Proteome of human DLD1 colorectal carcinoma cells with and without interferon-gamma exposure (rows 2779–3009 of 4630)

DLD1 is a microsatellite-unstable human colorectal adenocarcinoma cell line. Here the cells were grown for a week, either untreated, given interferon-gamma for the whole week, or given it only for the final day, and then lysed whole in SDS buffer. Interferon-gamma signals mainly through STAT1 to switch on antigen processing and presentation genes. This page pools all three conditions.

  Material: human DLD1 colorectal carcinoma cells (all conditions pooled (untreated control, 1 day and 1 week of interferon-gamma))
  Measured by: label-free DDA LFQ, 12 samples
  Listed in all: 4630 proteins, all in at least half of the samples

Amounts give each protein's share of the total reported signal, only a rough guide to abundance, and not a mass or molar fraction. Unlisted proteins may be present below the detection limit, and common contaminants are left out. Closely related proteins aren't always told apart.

2779. EF-hand calcium-binding domain-containing protein 14 (EFCAB14) [O75071]  20 ppm
2780. Probable ATP-dependent RNA helicase DDX20 (DDX20) [Q9UHI6]  20 ppm
2781. Eukaryotic translation initiation factor 4 gamma 3 (EIF4G3) [O43432]  20 ppm
2782. Indoleamine 2,3-dioxygenase 1 (IDO1) [P14902]  20 ppm, found in 8 of 12
2783. Iron-responsive element-binding protein 2 (IREB2) [P48200]  20 ppm
2784. AP-3 complex subunit sigma-1 (AP3S1) [Q92572]  20 ppm
2785. SUZ RNA-binding domain-containing (SZRD1) [Q7Z422]  20 ppm
2786. Soluble calcium-activated nucleotidase 1 (CANT1) [Q8WVQ1]  20 ppm
2787. Large ribosomal subunit protein mL44 (MRPL44) [Q9H9J2]  20 ppm
2788. CLIP-associating protein 2 (CLASP2) [O75122]  20 ppm
2789. Cingulin (CGN) [Q9P2M7]  20 ppm
2790. Tetratricopeptide repeat protein 9C (TTC9C) [Q8N5M4]  20 ppm, found in 11 of 12
2791. Zinc finger CCCH domain-containing protein 13 (ZC3H13) [Q5T200]  20 ppm
2792. Formin-binding protein 1-like (FNBP1L) [Q5T0N5]  20 ppm
2793. Zinc transporter SLC39A7 (SLC39A7) [Q92504]  20 ppm
2794. Catenin alpha-1 (CTNNA1) [P35221]  20 ppm, found in 11 of 12
2795. Constitutive coactivator of peroxisome proliferator-activated receptor gamma (FAM120B) [Q96EK7]  20 ppm
2796. DNA dC->dU-editing enzyme APOBEC-3F (APOBEC3F) [Q8IUX4]  20 ppm
2797. DNA polymerase epsilon subunit 3 (POLE3) [Q9NRF9]  20 ppm, found in 10 of 12
2798. Transmembrane emp24 domain-containing protein 1 (TMED1) [Q13445]  20 ppm
2799. Helicase-like transcription factor (HLTF) [Q14527]  20 ppm, found in 11 of 12
2800. Poliovirus receptor (PVR) [P15151]  20 ppm
2801. Stromal cell-derived factor 2 (SDF2) [Q99470]  20 ppm
2802. La-related protein 4B (LARP4B) [Q92615]  20 ppm
2803. F-box only protein 7 (FBXO7) [Q9Y3I1]  20 ppm
2804. General transcription and DNA repair factor IIH helicase subunit XPD (ERCC2) [P18074]  19 ppm
2805. Thymocyte nuclear protein 1 (THYN1) [Q9P016]  19 ppm
2806. Polypeptide N-acetylgalactosaminyltransferase 3 (GALNT3) [Q14435]  19 ppm
2807. Small ribosomal subunit protein bS6m (MRPS6) [P82932]  19 ppm
2808. Lipoamide acyltransferase component of branched-chain alpha-keto acid dehydrogenase complex, mitochondrial (DBT) [P11182]  19 ppm
2809. Nucleoporin Nup43 (NUP43) [Q8NFH3]  19 ppm
2810. GTP cyclohydrolase 1 feedback regulatory protein (GCHFR) [P30047]  19 ppm
2811. Huntingtin (HTT) [P42858]  19 ppm
2812. ATP-dependent RNA helicase DDX51 (DDX51) [Q8N8A6]  19 ppm
2813. ATP-binding cassette sub-family C member 4 (ABCC4) [O15439]  19 ppm
2814. Rho guanine nucleotide exchange factor 5 (ARHGEF5) [Q12774]  19 ppm
2815. Gamma-taxilin (TXLNG) [Q9NUQ3]  19 ppm
2816. Dehydrogenase/reductase SDR family member 6 (BDH2) [Q9BUT1]  19 ppm, found in 9 of 12
2817. Exportin-4 (XPO4) [Q9C0E2]  19 ppm
2818. Large ribosomal subunit protein uL22m (MRPL22) [Q9NWU5]  19 ppm
2819. Syntaxin-6 (STX6) [O43752]  19 ppm
2820. TBC1 domain family member 24 (TBC1D24) [Q9ULP9]  19 ppm
2821. HCLS1-associated protein X-1 (HAX1) [O00165]  19 ppm
2822. RNA-binding motif, single-stranded-interacting protein 2 (RBMS2) [Q15434]  19 ppm
2823. Zinc finger protein ubi-d4 (DPF2) [Q92785]  19 ppm
2824. Small ribosomal subunit protein uS15m (MRPS15) [P82914]  19 ppm
2825. Protein NOXP20 (FAM114A1) [Q8IWE2]  19 ppm
2826. Citramalyl-CoA lyase, mitochondrial (CLYBL) [Q8N0X4]  19 ppm
2827. Angio-associated migratory cell protein (AAMP) [Q13685]  19 ppm
2828. Claudin-3 (CLDN3) [O15551]  19 ppm
2829. Serpin B8 (SERPINB8) [P50452]  19 ppm
2830. THO complex subunit 1 (THOC1) [Q96FV9]  19 ppm
2831. Splicing factor C9orf78 (C9orf78) [Q9NZ63]  19 ppm
2832. Serine beta-lactamase-like protein LACTB, mitochondrial (LACTB) [P83111]  19 ppm
2833. Phosphatidylinositol 5-phosphate 4-kinase type-2 gamma (PIP4K2C) [Q8TBX8]  19 ppm
2834. Protein lin-7 homolog C (LIN7C) [Q9NUP9]  19 ppm
2835. Steroid receptor RNA activator 1 (SRA1) [Q9HD15]  19 ppm
2836. Crooked neck-like protein 1 (CRNKL1) [Q9BZJ0]  19 ppm
2837. Gamma-tubulin complex component 3 (TUBGCP3) [Q96CW5]  19 ppm
2838. Protein disulfide-isomerase A5 (PDIA5) [Q14554]  19 ppm
2839. Cyclin-K (CCNK) [O75909]  19 ppm
2840. Alanine aminotransferase 2 (GPT2) [Q8TD30]  19 ppm
2841. Adaptin ear-binding coat-associated protein 2 (NECAP2) [Q9NVZ3]  19 ppm
2842. Serine/threonine-protein phosphatase 6 regulatory subunit 1 (PPP6R1) [Q9UPN7]  19 ppm
2843. PDZ and LIM domain protein 7 (PDLIM7) [Q9NR12]  19 ppm
2844. Methionine--tRNA ligase, mitochondrial (MARS2) [Q96GW9]  19 ppm
2845. C2 domain-containing protein 5 (C2CD5) [Q86YS7]  19 ppm
2846. Ribosome-releasing factor 2, mitochondrial (GFM2) [Q969S9]  19 ppm
2847. Ankyrin repeat and MYND domain-containing protein 2 (ANKMY2) [Q8IV38]  19 ppm
2848. Alpha-methylacyl-CoA racemase (AMACR) [Q9UHK6]  19 ppm
2849. ADP-ribose pyrophosphatase, mitochondrial (NUDT9) [Q9BW91]  19 ppm
2850. RalBP1-associated Eps domain-containing protein 1 (REPS1) [Q96D71]  19 ppm
2851. D-beta-hydroxybutyrate dehydrogenase, mitochondrial (BDH1) [Q02338]  19 ppm
2852. Kanadaptin (SLC4A1AP) [Q9BWU0]  19 ppm
2853. Glutaredoxin-related protein 5, mitochondrial (GLRX5) [Q86SX6]  19 ppm
2854. Centrosome-associated protein CEP250 (CEP250) [Q9BV73]  19 ppm, found in 11 of 12
2855. LanC-like protein 2 (LANCL2) [Q9NS86]  19 ppm
2856. Splicing factor 3B subunit 4 (SF3B4) [Q15427]  19 ppm
2857. ADP-dependent glucokinase (ADPGK) [Q9BRR6]  19 ppm
2858. DNA replication complex GINS protein SLD5 (GINS4) [Q9BRT9]  19 ppm
2859. rRNA methyltransferase 3, mitochondrial (MRM3) [Q9HC36]  19 ppm
2860. Isochorismatase domain-containing protein 2 (ISOC2) [Q96AB3]  19 ppm
2861. Beta-hexosaminidase subunit alpha (HEXA) [P06865]  19 ppm
2862. Signal recognition particle 19 kDa protein (SRP19) [P09132]  18 ppm
2863. Integrin-linked kinase-associated serine/threonine phosphatase 2C (ILKAP) [Q9H0C8]  18 ppm
2864. Sedoheptulokinase (SHPK) [Q9UHJ6]  18 ppm, found in 11 of 12
2865. Dimethyladenosine transferase 2, mitochondrial (TFB2M) [Q9H5Q4]  18 ppm
2866. Peroxisomal membrane protein PMP34 (SLC25A17) [O43808]  18 ppm
2867. Transformer-2 protein homolog alpha (TRA2A) [Q13595]  18 ppm
2868. Actin-related protein 10 (ACTR10) [Q9NZ32]  18 ppm
2869. Bromodomain adjacent to zinc finger domain protein 2A (BAZ2A) [Q9UIF9]  18 ppm
2870. Peroxisomal biogenesis factor 3 (PEX3) [P56589]  18 ppm
2871. La-related protein 7 (LARP7) [Q4G0J3]  18 ppm
2872. Mitotic spindle assembly checkpoint protein MAD1 (MAD1L1) [Q9Y6D9]  18 ppm
2873. Arginyl-tRNA--protein transferase 1 (ATE1) [O95260]  18 ppm
2874. Structural maintenance of chromosomes protein 6 (SMC6) [Q96SB8]  18 ppm
2875. ADP-ribosylation factor GTPase-activating protein 3 (ARFGAP3) [Q9NP61]  18 ppm
2876. Beta-galactosidase (GLB1) [P16278]  18 ppm
2877. Replication termination factor 2 (RTF2) [Q9BY42]  18 ppm
2878. Cyclic AMP-responsive element-binding protein 1 (CREB1) [P16220]  18 ppm
2879. ORM1-like protein 1 (ORMDL1/ORMDL2) [Q9P0S3]  18 ppm
2880. Reticulophagy regulator 3 (RETREG3) [Q86VR2]  18 ppm
2881. ADP-ribosylation factor-like protein 6-interacting protein 4 (ARL6IP4) [Q66PJ3]  18 ppm, found in 11 of 12
2882. Chromosome transmission fidelity protein 18 homolog (CHTF18) [Q8WVB6]  18 ppm
2883. Protein CASP (CUX1) [Q13948]  18 ppm
2884. Striatin (STRN) [O43815]  18 ppm
2885. Transmembrane emp24 domain-containing protein 5 (TMED5) [Q9Y3A6]  18 ppm
2886. Protein jagunal homolog 1 (JAGN1) [Q8N5M9]  18 ppm
2887. Exocyst complex component 8 (EXOC8) [Q8IYI6]  18 ppm
2888. Occludin (OCLN) [Q16625]  18 ppm
2889. Autophagy-related protein 16-1 (ATG16L1) [Q676U5]  18 ppm
2890. Tetratricopeptide repeat protein 27 (TTC27) [Q6P3X3]  18 ppm
2891. Tubulin-specific chaperone D (TBCD) [Q9BTW9]  18 ppm
2892. Syntaxin-5 (STX5) [Q13190]  18 ppm
2893. Biorientation of chromosomes in cell division protein 1-like 1 (BOD1L1) [Q8NFC6]  18 ppm
2894. Motile sperm domain-containing protein 2 (MOSPD2) [Q8NHP6]  18 ppm
2895. Caveolae-associated protein 1 (CAVIN1) [Q6NZI2]  18 ppm
2896. Splicing regulatory glutamine/lysine-rich protein 1 (SREK1) [Q8WXA9]  18 ppm
2897. Zinc-regulated GTPase metalloprotein activator 1A (ZNG1A/ZNG1B/ZNG1E/…) [Q9BRT8]  18 ppm
2898. Myc box-dependent-interacting protein 1 (BIN1) [O00499]  18 ppm
2899. eEF1A lysine and N-terminal methyltransferase (METTL13) [Q8N6R0]  18 ppm
2900. Bifunctional polynucleotide phosphatase/kinase (PNKP) [Q96T60]  18 ppm
2901. Protein FAM98C (FAM98C) [Q17RN3]  18 ppm
2902. U3 small nucleolar ribonucleoprotein protein IMP3 (IMP3) [Q9NV31]  18 ppm
2903. Ubiquitin-like modifier-activating enzyme ATG7 (ATG7) [O95352]  18 ppm
2904. Mammalian ependymin-related protein 1 (EPDR1) [Q9UM22]  18 ppm
2905. Protein disulfide-isomerase TMX3 (TMX3) [Q96JJ7]  18 ppm
2906. Ethanolamine-phosphate cytidylyltransferase (PCYT2) [Q99447]  18 ppm
2907. 28S rRNA (cytosine-C(5))-methyltransferase (NSUN5) [Q96P11]  18 ppm
2908. NADH dehydrogenase [ubiquinone] 1 beta subcomplex subunit 11, mitochondrial (NDUFB11) [Q9NX14]  18 ppm, found in 11 of 12
2909. Serine/threonine-protein phosphatase 2A 65 kDa regulatory subunit A beta isoform (PPP2R1B) [P30154]  18 ppm
2910. U6 snRNA-associated Sm-like protein LSm1 (LSM1) [O15116]  18 ppm
2911. FAST kinase domain-containing protein 5, mitochondrial (FASTKD5) [Q7L8L6]  18 ppm
2912. THO complex subunit 5 (THOC5) [Q13769]  18 ppm, found in 11 of 12
2913. Tudor-interacting repair regulator protein (NUDT16L1) [Q9BRJ7]  18 ppm
2914. Probable glutathione peroxidase 8 (GPX8) [Q8TED1]  18 ppm
2915. Mitochondrial Rho GTPase 1 (RHOT1) [Q8IXI2]  18 ppm
2916. WD repeat-containing protein 26 (WDR26) [Q9H7D7]  18 ppm
2917. tRNA (guanine-N(7)-)-methyltransferase (METTL1) [Q9UBP6]  18 ppm
2918. Beta-glucuronidase (GUSB) [P08236]  18 ppm
2919. Large ribosomal subunit protein mL45 (MRPL45) [Q9BRJ2]  18 ppm
2920. 5'-3' exonuclease PLD3 (PLD3) [Q8IV08]  18 ppm
2921. Tyrosine-protein kinase SYK (SYK) [P43405]  18 ppm
2922. Putative hydrolase DDAH2 (DDAH2) [O95865]  18 ppm
2923. Mitochondrial disaggregase (CLPB) [Q9H078]  18 ppm
2924. Epimerase family protein SDR39U1 (SDR39U1) [Q9NRG7]  18 ppm
2925. Protein unc-119 homolog B (UNC119B) [A6NIH7]  18 ppm
2926. DNA-directed RNA polymerase II subunit RPB3 (POLR2C) [P19387]  18 ppm
2927. Protein BUD31 homolog (BUD31) [P41223]  18 ppm
2928. Interferon-induced protein with tetratricopeptide repeats 5 (IFIT5) [Q13325]  18 ppm
2929. Serine/threonine-protein phosphatase 2A 56 kDa regulatory subunit epsilon isoform (PPP2R5E) [Q16537]  17 ppm, found in 8 of 12
2930. Fragile X messenger ribonucleoprotein 1 (FMR1) [Q06787]  17 ppm
2931. NAD-dependent protein deacylase sirtuin-5, mitochondrial (SIRT5) [Q9NXA8]  17 ppm
2932. 2-hydroxyacyl-CoA lyase 1 (HACL1) [Q9UJ83]  17 ppm
2933. DNA-directed RNA polymerases I and III subunit RPAC2 (POLR1D) [P0DPB6]  17 ppm
2934. TOX high mobility group box family member 4 (TOX4) [O94842]  17 ppm
2935. Inhibitor of nuclear factor kappa-B kinase subunit alpha (CHUK) [O15111]  17 ppm
2936. DNA mismatch repair protein Mlh1 (MLH1) [P40692]  17 ppm
2937. Protein tyrosine phosphatase type IVA 2 (PTP4A2) [Q12974]  17 ppm
2938. Epidermal growth factor receptor substrate 15 (EPS15) [P42566]  17 ppm
2939. Adipose-secreted signaling protein (ADISSP) [Q9GZN8]  17 ppm
2940. Protein LTV1 homolog (LTV1) [Q96GA3]  17 ppm
2941. Anaphase-promoting complex subunit 1 (ANAPC1) [Q9H1A4]  17 ppm
2942. Protein DPCD (DPCD) [Q9BVM2]  17 ppm
2943. Rhotekin (RTKN) [Q9BST9]  17 ppm
2944. General transcription factor 3C polypeptide 2 (GTF3C2) [Q8WUA4]  17 ppm, found in 11 of 12
2945. Zinc finger CCCH domain-containing protein 4 (ZC3H4) [Q9UPT8]  17 ppm
2946. CLIP-associating protein 1 (CLASP1) [Q7Z460]  17 ppm
2947. Centrin-2 (CETN2) [P41208]  17 ppm
2948. Proline-rich protein 15-like protein (PRR15L) [Q9BU68]  17 ppm
2949. Large ribosomal subunit protein mL50 (MRPL50) [Q8N5N7]  17 ppm
2950. Rho GTPase-activating protein 5 (ARHGAP5) [Q13017]  17 ppm
2951. Intercellular adhesion molecule 1 (ICAM1) [P05362]  17 ppm, found in 8 of 12
2952. Polynucleotide 5'-hydroxyl-kinase NOL9 (NOL9) [Q5SY16]  17 ppm
2953. Fibronectin type-III domain-containing protein 3A (FNDC3A) [Q9Y2H6]  17 ppm
2954. Sorting nexin-12 (SNX12) [Q9UMY4]  17 ppm, found in 11 of 12
2955. Protein Njmu-R1 (C17orf75) [Q9HAS0]  17 ppm
2956. Ergosterol biosynthetic protein 28 homolog (ERG28) [Q9UKR5]  17 ppm
2957. Acyl carrier protein, mitochondrial (NDUFAB1) [O14561]  17 ppm
2958. Zinc finger protein 593 (ZNF593) [O00488]  17 ppm
2959. CDP-diacylglycerol--inositol 3-phosphatidyltransferase (CDIPT) [O14735]  17 ppm
2960. CDKN2AIP N-terminal-like protein (CDKN2AIPNL) [Q96HQ2]  17 ppm
2961. Mitochondrial intermembrane space import and assembly protein 40 (CHCHD4) [Q8N4Q1]  17 ppm, found in 11 of 12
2962. Dynactin subunit 3 (DCTN3) [O75935]  17 ppm, found in 7 of 12
2963. Microtubule-associated protein RP/EB family member 2 (MAPRE2) [Q15555]  17 ppm
2964. HCLS1-binding protein 3 (HS1BP3) [Q53T59]  17 ppm
2965. Leucine zipper transcription factor-like protein 1 (LZTFL1) [Q9NQ48]  17 ppm
2966. BAR/IMD domain-containing adapter protein 2-like 1 (BAIAP2L1) [Q9UHR4]  17 ppm
2967. Alpha-parvin (PARVA) [Q9NVD7]  17 ppm
2968. Negative elongation factor C/D (NELFCD) [Q8IXH7]  17 ppm
2969. DnaJ homolog subfamily C member 1 (DNAJC1) [Q96KC8]  17 ppm
2970. Dual specificity protein phosphatase 3 (DUSP3) [P51452]  17 ppm
2971. Integrator complex assembly factor BRAT1 (BRAT1) [Q6PJG6]  17 ppm
2972. Protein FAM177A1 (FAM177A1) [Q8N128]  17 ppm
2973. Protein argonaute-2 (AGO2) [Q9UKV8]  17 ppm
2974. Cytochrome c oxidase assembly factor 7 (COA7) [Q96BR5]  17 ppm
2975. Leucine-rich repeat-containing protein 57 (LRRC57) [Q8N9N7]  17 ppm
2976. Putative pre-mRNA-splicing factor ATP-dependent RNA helicase DHX32 (DHX32) [Q7L7V1]  17 ppm
2977. Guanine nucleotide-binding protein subunit alpha-11 (GNA11) [P29992]  17 ppm
2978. RUS family member 1 (RUSF1) [Q96GQ5]  17 ppm
2979. Unhealthy ribosome biogenesis protein 2 homolog (URB2) [Q14146]  17 ppm
2980. ADP-ribose glycohydrolase MACROD1 (MACROD1) [Q9BQ69]  17 ppm
2981. Mediator of RNA polymerase II transcription subunit 14 (MED14) [O60244]  17 ppm
2982. Mortality factor 4-like protein 1 (MORF4L1) [Q9UBU8]  17 ppm
2983. MOB-like protein phocein (MOB4) [Q9Y3A3]  17 ppm
2984. Peroxisomal biogenesis factor 19 (PEX19) [P40855]  17 ppm
2985. Rap guanine nucleotide exchange factor 6 (RAPGEF6) [Q8TEU7]  17 ppm
2986. Ubiquinol-cytochrome c reductase complex assembly factor 1 (UQCC1) [Q9NVA1]  17 ppm
2987. Leukocyte surface antigen CD47 (CD47) [Q08722]  17 ppm, found in 9 of 12
2988. Transmembrane emp24 domain-containing protein 3 (TMED3) [Q9Y3Q3]  17 ppm
2989. Spermatid perinuclear RNA-binding protein (STRBP) [Q96SI9]  17 ppm
2990. Ran-binding protein 9 (RANBP9) [Q96S59]  17 ppm
2991. Probable ATP-dependent RNA helicase DHX37 (DHX37) [Q8IY37]  17 ppm
2992. Protein MEMO1 (MEMO1) [Q9Y316]  17 ppm
2993. Vacuolar protein sorting-associated protein 53 homolog (VPS53) [Q5VIR6]  17 ppm
2994. Glutaredoxin-1 (GLRX) [P35754]  17 ppm
2995. SPATS2-like protein (SPATS2L) [Q9NUQ6]  17 ppm
2996. Remodeling and spacing factor 1 (RSF1) [Q96T23]  17 ppm
2997. CTD small phosphatase-like protein 2 (CTDSPL2) [Q05D32]  16 ppm
2998. Selenocysteine-specific elongation factor (EEFSEC) [P57772]  16 ppm
2999. Segment polarity protein dishevelled homolog DVL-2 (DVL2) [O14641]  16 ppm
3000. NFX1-type zinc finger-containing protein 1 (ZNFX1) [Q9P2E3]  16 ppm
3001. Prostaglandin reductase 3 (PTGR3) [Q8N4Q0]  16 ppm
3002. Transmembrane protein 209 (TMEM209) [Q96SK2]  16 ppm
3003. Optineurin (OPTN) [Q96CV9]  16 ppm
3004. DNA polymerase delta subunit 3 (POLD3) [Q15054]  16 ppm
3005. Nuclear factor NF-kappa-B p105 subunit (NFKB1) [P19838]  16 ppm
3006. Alpha-ketoglutarate dehydrogenase component 4 (KGD4) [P82909]  16 ppm
3007. Zinc finger CCHC domain-containing protein 8 (ZCCHC8) [Q6NZY4]  16 ppm
3008. RNA polymerase II subunit A C-terminal domain phosphatase (CTDP1) [Q9Y5B0]  16 ppm
3009. Tensin-3 (TNS3) [Q68CZ2]  16 ppm